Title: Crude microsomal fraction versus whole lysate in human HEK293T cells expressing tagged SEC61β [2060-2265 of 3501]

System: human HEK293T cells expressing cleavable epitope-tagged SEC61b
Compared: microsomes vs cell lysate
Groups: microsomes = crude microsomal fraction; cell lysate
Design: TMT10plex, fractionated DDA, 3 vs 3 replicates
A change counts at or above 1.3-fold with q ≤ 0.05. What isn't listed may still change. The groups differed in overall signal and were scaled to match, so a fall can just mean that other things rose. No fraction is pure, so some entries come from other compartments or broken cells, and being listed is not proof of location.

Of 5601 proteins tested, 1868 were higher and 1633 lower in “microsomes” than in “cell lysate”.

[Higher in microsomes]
Trimeric intracellular cation channel type A (TMEM38A)  1.9×, 3/3 agree
Membrane-associated progesterone receptor component 2 (PGRMC2)  1.9×, 3/3 agree
Sec1 family domain-containing protein 2 (SCFD2)  1.9×, 3/3 agree
Procollagen-lysine,2-oxoglutarate 5-dioxygenase 1 (PLOD1)  1.9×, 3/3 agree
Nucleolar protein 14 (NOP14)  1.9×, 3/3 agree
Nicastrin (NCSTN)  1.9×, 3/3 agree
Plexin-A3 (PLXNA3)  1.9×, 3/3 agree
Laminin subunit beta-1 (LAMB1)  1.9×, 3/3 agree
Protein YIPF6 (YIPF6)  1.9×, 3/3 agree
Interferon-related developmental regulator 1 (IFRD1)  1.9×, 3/3 agree
Zinc finger protein 445 (ZNF445)  1.9×, 3/3 agree
Ras-related protein Rap-1b (RAP1B)  1.9×, 3/3 agree
3-hydroxy-3-methylglutaryl-coenzyme A reductase (HMGCR)  1.9×, 3/3 agree
GDH/6PGL endoplasmic bifunctional protein (H6PD)  1.9×, 3/3 agree
Kelch-like protein 9 (KLHL9)  1.9×, 3/3 agree
Protein argonaute-1 (AGO1)  1.9×, 3/3 agree
Ribonuclease P protein subunit p30 (RPP30)  1.9×, 3/3 agree
Ubiquitin carboxyl-terminal hydrolase 33 (USP33)  1.9×, 3/3 agree
Copper-transporting ATPase 1 (ATP7A)  1.9×, 3/3 agree
Amyloid-beta precursor protein (APP)  1.9×, 3/3 agree
Secretory carrier-associated membrane protein 4 (SCAMP4)  1.9×, 3/3 agree
Probable ATP-dependent RNA helicase DDX10 (DDX10)  1.9×, 3/3 agree
Serine palmitoyltransferase 1 (SPTLC1)  1.9×, 3/3 agree
Ubiquitin-conjugating enzyme E2 J2 (UBE2J2)  1.9×, 3/3 agree
Transmembrane emp24 domain-containing protein 3 (TMED3)  1.9×, 3/3 agree
ER membrane protein complex subunit 2 (EMC2)  1.9×, 3/3 agree
Centrosome-associated protein 350 (CEP350)  1.9×, 3/3 agree
DNA dC->dU-editing enzyme APOBEC-3B (APOBEC3B)  1.9×, 3/3 agree
Motile sperm domain-containing protein 2 (MOSPD2)  1.9×, 3/3 agree
Transmembrane 9 superfamily member 3 (TM9SF3)  1.9×, 3/3 agree
Transmembrane protein 74B (TMEM74B)  1.9×, 3/3 agree
NEDD4-binding protein 3 (N4BP3)  1.9×, 3/3 agree
Ribitol 5-phosphate transferase FKRP (FKRP)  1.9×, 3/3 agree
Exosome complex component RRP46 (EXOSC5)  1.9×, 3/3 agree
Pre-mRNA-splicing factor SPF27 (BCAS2)  1.9×, 3/3 agree
Protein-L-histidine N-pros-methyltransferase (METTL9)  1.9×, 3/3 agree
E3 ubiquitin-protein ligase UBR5 (UBR5)  1.9×, 3/3 agree
Phytanoyl-CoA dioxygenase, peroxisomal (PHYH)  1.9×, 3/3 agree
Next to BRCA1 gene 1 protein (NBR1)  1.9×, 3/3 agree
Lanosterol 14-alpha demethylase (CYP51A1)  1.9×, 3/3 agree
Zinc finger protein with KRAB and SCAN domains 5 (ZKSCAN5)  1.9×, 3/3 agree
Testis-expressed protein 264 (TEX264)  1.9×, 3/3 agree
Pre-mRNA-splicing factor RBM22 (RBM22)  1.9×, 3/3 agree
Protein FAM83H (FAM83H)  1.9×, 3/3 agree
Nucleolar protein 56 (NOP56)  1.9×, 3/3 agree
Consortin (CNST)  1.9×, 3/3 agree
Ceramide synthase 2 (CERS2)  1.9×, 3/3 agree
Programmed cell death protein 7 (PDCD7)  1.9×, 3/3 agree
DDB1- and CUL4-associated factor 12 (DCAF12)  1.9×, 3/3 agree
mRNA-decapping enzyme 1A (DCP1A)  1.9×, 3/3 agree
Beta-glucuronidase (GUSB)  1.9×, 3/3 agree
Interleukin enhancer-binding factor 3 (ILF3)  1.9×, 3/3 agree
Wolframin (WFS1)  1.9×, 3/3 agree
Zinc transporter ZIP6 (SLC39A6)  1.9×, 3/3 agree
Trophinin (TRO)  1.9×, 3/3 agree
Integrin alpha-6 (ITGA6)  1.9×, 3/3 agree
Vezatin (VEZT)  1.9×, 3/3 agree
Amyloid beta precursor like protein 2 (APLP2)  1.9×, 3/3 agree
Centriolar coiled-coil protein of 110 kDa (CCP110)  1.9×, 3/3 agree
Heparan sulfate 2-O-sulfotransferase 1 (HS2ST1)  1.9×, 3/3 agree
Acyl-CoA:lysophosphatidylglycerol acyltransferase 1 (LPGAT1)  1.9×, 3/3 agree
Protein THEM6 (THEM6)  1.9×, 3/3 agree
Zinc finger ZZ-type and EF-hand domain-containing protein 1 (ZZEF1)  1.9×, 3/3 agree
E3 ubiquitin-protein ligase Hakai (CBLL1)  1.9×, 3/3 agree
Neuropilin-2 (NRP2)  1.9×, 3/3 agree
Vesicle transport through interaction with t-SNAREs homolog 1B (VTI1B)  1.9×, 3/3 agree
ATP-dependent translocase ABCB1 (ABCB1)  1.9×, 3/3 agree
Solute carrier family 38 member 10 (SLC38A10)  1.9×, 3/3 agree
Zinc fingers and homeoboxes protein 1 (ZHX1)  1.9×, 3/3 agree
H(+)/Cl(-) exchange transporter 7 (CLCN7)  1.9×, 3/3 agree
Proteasome subunit alpha type-6 (PSMA6)  1.9×, 3/3 agree
Torsin-3A (TOR3A)  1.9×, 3/3 agree
Monoacylglycerol lipase ABHD6 (ABHD6)  1.9×, 3/3 agree
PRKR-interacting protein 1 (PRKRIP1)  1.9×, 3/3 agree
Beta-2-microglobulin (B2M)  1.9×, 3/3 agree
Bifunctional heparan sulfate N-deacetylase/N-sulfotransferase 2 (NDST2)  1.9×, 3/3 agree
Terminal nucleotidyltransferase 4A (TENT4A)  1.9×, 3/3 agree
Heterogeneous nuclear ribonucleoprotein A0 (HNRNPA0)  1.9×, 3/3 agree
A-kinase anchor protein 8-like (AKAP8L)  1.9×, 3/3 agree
Protein argonaute-3 (AGO3)  1.9×, 3/3 agree
LEM domain-containing protein 2 (LEMD2)  1.8×, 3/3 agree
Guanine nucleotide-exchange factor SEC12 (PREB)  1.8×, 3/3 agree
FMR1-interacting protein NUFIP1 (NUFIP1)  1.8×, 3/3 agree
Alpha-mannosidase 2x (MAN2A2)  1.8×, 3/3 agree
A-kinase anchor protein 11 (AKAP11)  1.8×, 3/3 agree
Perilipin-2 (PLIN2)  1.8×, 3/3 agree
Peptidyl-prolyl cis-trans isomerase FKBP10 (FKBP10)  1.8×, 3/3 agree
Pecanex-like protein 3 (PCNX3)  1.8×, 3/3 agree
Zinc finger protein 322 (ZNF322)  1.8×, 3/3 agree
Endoplasmic reticulum metallopeptidase 1 (ERMP1)  1.8×, 3/3 agree
Mannosyl-oligosaccharide glucosidase (MOGS)  1.8×, 3/3 agree
N-acetylgalactosamine-6-sulfatase (GALNS)  1.8×, 3/3 agree
Protein argonaute-2 (AGO2)  1.8×, 3/3 agree
Membrane-bound transcription factor site-1 protease (MBTPS1)  1.8×, 3/3 agree
Transmembrane protein 41B (TMEM41B)  1.8×, 3/3 agree
Phosphatidate cytidylyltransferase 2 (CDS2)  1.8×, 3/3 agree
Large ribosomal subunit protein eL38 (RPL38)  1.8×, 3/3 agree
Low-density lipoprotein receptor-related protein 12 (LRP12)  1.8×, 3/3 agree
Procollagen galactosyltransferase 1 (COLGALT1)  1.8×, 3/3 agree
Phospholipid transfer protein (PLTP)  1.8×, 3/3 agree
Plasma membrane ascorbate-dependent reductase CYBRD1 (CYBRD1)  1.8×, 3/3 agree
Ras-related protein Rab-3D (RAB3D)  1.8×, 3/3 agree
Ubiquitin-ribosomal protein eS31 fusion protein (RPS27A)  1.8×, 3/3 agree

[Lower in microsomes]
Kinesin-like protein KIF17 (KIF17)  1.6×, 3/3 agree
Septin-5 (SEPTIN5)  1.6×, 3/3 agree
Coiled-coil domain-containing protein 25 (CCDC25)  1.6×, 3/3 agree
E3 ubiquitin-protein ligase UHRF1 (UHRF1)  1.6×, 3/3 agree
Cytoskeleton-associated protein 5 (CKAP5)  1.6×, 3/3 agree
Eukaryotic translation initiation factor 5B (EIF5B)  1.6×, 3/3 agree
Tetratricopeptide repeat protein 38 (TTC38)  1.6×, 3/3 agree
Inositol-tetrakisphosphate 1-kinase (ITPK1)  1.6×, 3/3 agree
Pseudouridylate synthase RPUSD2 (RPUSD2)  1.6×, 3/3 agree
SH3 and PX domain-containing protein 2B (SH3PXD2B)  1.6×, 3/3 agree
Spindle and kinetochore-associated protein 3 (SKA3)  1.6×, 3/3 agree
Deubiquitinating protein VCPIP1 (VCPIP1)  1.6×, 3/3 agree
6-phosphofructo-2-kinase/fructose-2,6-bisphosphatase 3 (PFKFB3)  1.5×, 3/3 agree
Centromere-associated protein E (CENPE)  1.5×, 3/3 agree
GRIP1-associated protein 1 (GRIPAP1)  1.5×, 3/3 agree
Deubiquitinase OTUD6B (OTUD6B)  1.5×, 3/3 agree
Myocardin-related transcription factor A (MRTFA)  1.5×, 3/3 agree
Transcriptional repressor protein YY1 (YY1)  1.5×, 3/3 agree
Coiled-coil domain-containing protein 82 (CCDC82)  1.5×, 3/3 agree
Lysine-specific demethylase 6A (KDM6A)  1.5×, 3/3 agree
ATP-dependent RNA helicase DDX39A (DDX39A)  1.5×, 3/3 agree
DNA-3-methyladenine glycosylase (MPG)  1.5×, 3/3 agree
Glomulin (GLMN)  1.5×, 3/3 agree
1-phosphatidylinositol 4,5-bisphosphate phosphodiesterase gamma-1 (PLCG1)  1.5×, 3/3 agree
Transforming growth factor-beta receptor-associated protein 1 (TGFBRAP1)  1.5×, 3/3 agree
Glutathione S-transferase Mu 3 (GSTM3)  1.5×, 3/3 agree
ADP-ribosylation factor-like protein 2-binding protein (ARL2BP)  1.5×, 3/3 agree
Ubiquitin thioesterase OTU1 (YOD1)  1.5×, 3/3 agree
Mitochondrial carrier homolog 2 (MTCH2)  1.5×, 3/3 agree
Cofilin-2 (CFL2)  1.5×, 3/3 agree
Adenylate kinase isoenzyme 1 (AK1)  1.5×, 3/3 agree
Large ribosomal subunit protein mL55 (MRPL55)  1.5×, 3/3 agree
Oxysterol-binding protein-related protein 9 (OSBPL9)  1.5×, 3/3 agree
Kinesin-like protein KIF11 (KIF11)  1.5×, 3/3 agree
Methionine synthase (MTR)  1.5×, 3/3 agree
Cytokine receptor-like factor 3 (CRLF3)  1.5×, 3/3 agree
WAS protein family homolog 6 (WASH6P)  1.5×, 3/3 agree
Filamin-C (FLNC)  1.5×, 3/3 agree
COP9 signalosome complex subunit 4 (COPS4)  1.5×, 3/3 agree
REST corepressor 1 (RCOR1)  1.5×, 3/3 agree
U3 small nucleolar RNA-associated protein 25 homolog (UTP25)  1.5×, 3/3 agree
Kinesin light chain 4 (KLC4)  1.5×, 3/3 agree
RNA-binding protein 27 (RBM27)  1.5×, 3/3 agree
Ena/VASP-like protein (EVL)  1.5×, 3/3 agree
Thioredoxin domain-containing protein 17 (TXNDC17)  1.5×, 3/3 agree
Ribosome quality control complex subunit NEMF (NEMF)  1.5×, 3/3 agree
Protein diaphanous homolog 3 (DIAPH3)  1.5×, 3/3 agree
Coronin-1C (CORO1C)  1.5×, 3/3 agree
MICAL-like protein 1 (MICALL1)  1.5×, 3/3 agree
Tetratricopeptide repeat protein 4 (TTC4)  1.5×, 3/3 agree
PDZ and LIM domain protein 5 (PDLIM5)  1.5×, 3/3 agree
Importin-5 (IPO5)  1.5×, 3/3 agree
Histone-binding protein RBBP7 (RBBP7)  1.5×, 3/3 agree
Disks large-associated protein 5 (DLGAP5)  1.5×, 3/3 agree
Heme-binding protein 2 (HEBP2)  1.5×, 3/3 agree
Negative elongation factor C/D (NELFCD)  1.5×, 3/3 agree
Serine protease HTRA2, mitochondrial (HTRA2)  1.5×, 3/3 agree
Splicing factor U2AF 26 kDa subunit (U2AF1L4)  1.5×, 3/3 agree
Phosphatidylinositol 5-phosphate 4-kinase type-2 gamma (PIP4K2C)  1.5×, 3/3 agree
Histone-binding protein RBBP4 (RBBP4)  1.5×, 3/3 agree
tRNA pseudouridine synthase-like 1 (PUSL1)  1.5×, 3/3 agree
Large ribosomal subunit protein mL39 (MRPL39)  1.5×, 3/3 agree
NHL repeat-containing protein 2 (NHLRC2)  1.5×, 3/3 agree
Zinc finger protein 503 (ZNF503)  1.5×, 3/3 agree
E3 SUMO-protein ligase NSE2 (NSMCE2)  1.5×, 3/3 agree
Trafficking protein particle complex subunit 3 (TRAPPC3)  1.5×, 3/3 agree
Peptidyl-prolyl cis-trans isomerase-like 4 (PPIL4)  1.5×, 3/3 agree
Nucleoside diphosphate kinase A (NME1)  1.5×, 3/3 agree
Centrosomal protein of 44 kDa (CEP44)  1.5×, 3/3 agree
Coiled-coil domain-containing protein 85C (CCDC85C)  1.5×, 3/3 agree
DNA helicase MCM9 (MCM9)  1.5×, 3/3 agree
Ubiquitin carboxyl-terminal hydrolase 4 (USP4)  1.5×, 3/3 agree
2-amino-3-ketobutyrate coenzyme A ligase, mitochondrial (GCAT)  1.5×, 3/3 agree
mRNA cap guanine-N(7) methyltransferase (RNMT)  1.5×, 3/3 agree
Phosphopentomutase (PGM2)  1.5×, 3/3 agree
MAX gene-associated protein (MGA)  1.5×, 3/3 agree
Damage-control phosphatase ARMT1 (ARMT1)  1.5×, 3/3 agree
E3 ubiquitin-protein ligase ZNF598 (ZNF598)  1.5×, 3/3 agree
Gamma-glutamylcyclotransferase (GGCT)  1.5×, 3/3 agree
Actin-histidine N-methyltransferase (SETD3)  1.5×, 3/3 agree
m7GpppX diphosphatase (DCPS)  1.5×, 3/3 agree
Biotin--protein ligase (HLCS)  1.5×, 3/3 agree
tRNA N(3)-cytidine methyltransferase METTL8, mitochondrial (METTL8)  1.5×, 3/3 agree
Ubiquitin carboxyl-terminal hydrolase 10 (USP10)  1.5×, 3/3 agree
Profilin-2 (PFN2)  1.5×, 3/3 agree
E3 ubiquitin-protein ligase BRE1B (RNF40)  1.5×, 3/3 agree
Golgi resident protein GCP60 (ACBD3)  1.5×, 3/3 agree
Condensin complex subunit 3 (NCAPG)  1.5×, 3/3 agree
OCIA domain-containing protein 1 (OCIAD1)  1.5×, 3/3 agree
Histone-lysine N-methyltransferase SETD1A (SETD1A)  1.5×, 3/3 agree
Ubiquitin carboxyl-terminal hydrolase 15 (USP15)  1.5×, 3/3 agree
Oxysterol-binding protein 1 (OSBP)  1.5×, 3/3 agree
Leucine zipper protein 1 (LUZP1)  1.5×, 3/3 agree
Glutathione S-transferase P (GSTP1)  1.5×, 3/3 agree
Peptidyl-prolyl cis-trans isomerase FKBP5 (FKBP5)  1.5×, 3/3 agree
Alpha-globin transcription factor CP2 (TFCP2)  1.5×, 3/3 agree
Dual specificity mitogen-activated protein kinase kinase 4 (MAP2K4)  1.5×, 3/3 agree
Lipoma-preferred partner (LPP)  1.5×, 3/3 agree
Cyclin-dependent kinase 11B (CDK11B)  1.5×, 3/3 agree
Microtubule-associated protein RP/EB family member 1 (MAPRE1)  1.5×, 3/3 agree
tRNA N6-adenosine threonylcarbamoyltransferase (OSGEP)  1.5×, 3/3 agree
Branched-chain-amino-acid aminotransferase, cytosolic (BCAT1)  1.5×, 3/3 agree
Ubiquitin-conjugating enzyme E2 variant 1 (UBE2V1)  1.5×, 3/3 agree